Mcad (Medium-chain specific acyl-CoA dehydrogenase, mitochondrial) in Drosophila melanogaster [Q9VSA3]

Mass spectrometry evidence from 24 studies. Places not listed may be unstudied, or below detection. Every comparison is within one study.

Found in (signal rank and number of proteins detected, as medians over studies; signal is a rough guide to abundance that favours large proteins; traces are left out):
* head	#160 of 4600 (4 studies, 81 to 240)
* whole body	#120 of 2500 (4 studies, 51 to 230)
* larva	#180 of 5100 (2 studies, 160 to 200)
* flight muscle	#130 of 2200 (1 study)
* S2R+ cells	#200 of 4200 (1 study)
* embryo	#130 of 1600 (1 study)
* prepupa	#400 of 6900 (1 study)
* midgut	#180 of 1400 (3 studies, 160 to 210)
* male accessory gland	#230 of 1500 (1 study)
* trachea	#170 of 700 (1 study)
* testis	#490 of 5700 (1 study)
* S2 cells	#310 of 1400 (1 study)
* female reproductive tract	#350 of 1700 (1 study)
* S2 cells (Drosophila melanogaster with Cricket paralysis virus)	#350 of 1400 (1 study)
* preblastoderm embryo extract	#1200 of 2500 (1 study)

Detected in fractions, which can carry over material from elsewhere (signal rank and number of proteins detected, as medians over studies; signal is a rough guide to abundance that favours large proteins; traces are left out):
* brain, mitochondria	#210 of 2000 (1 study)
* S2 cells, lipid droplets	#390 of 4100 (1 study)
* L2-4 cells, membranes	#1100 of 3900 (1 study)
* L2-4 cells, soluble nuclear extract	#1100 of 3800 (1 study)

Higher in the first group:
* POLγ exonuclease-deficient mtDNA mutator vs tamas wild-type control, in fat body of third instar Drosophila melanogaster larvae: 3.5x (n=4)
* P. entomophila infection (16 h) vs uninfected, in dissected guts of adult male Drosophila melanogaster: 1.6x (n=5)

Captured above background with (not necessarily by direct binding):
* Golgi Mgat2-TurboID vs cytosolic V5-TurboID labeling, in NeutrAvidin pull-downs of biotinylated proteins from fat body of Drosophila melanogaster larvae 6 h after wing imaginal disc ablation: 8x (n=3)
* ER BirA*G3-ER vs cytosolic V5-TurboID labeling, in NeutrAvidin pull-downs of biotinylated proteins from fat body of Drosophila melanogaster larvae 6 h after wing imaginal disc ablation: 9.9x (n=3)